**Sus scrofa RNF31 RBR-type E3 ubiquitin transferase**

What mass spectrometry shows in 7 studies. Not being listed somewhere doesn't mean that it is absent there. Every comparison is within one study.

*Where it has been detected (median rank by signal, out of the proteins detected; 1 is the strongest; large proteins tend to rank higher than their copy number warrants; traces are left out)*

oocytes [#940 of 1700 (1 study)]
peripheral blood mononuclear cells [#1800 of 2800 (1 study)]
longissimus dorsi muscle [#2800 of 5100 (1 study)]
right ventricle [#3000 of 5000 (1 study)]
left ventricle [#3000 of 5000 (1 study)]
pancreas [#3700 of 6900 (1 study)]
left atrium [#3200 of 5200 (1 study)]
right atrium [#3300 of 5200 (1 study)]
pancreatic ductal organoids [#4600 of 8300 (1 study)]
pituitary gland [#4300 of 6400 (1 study)]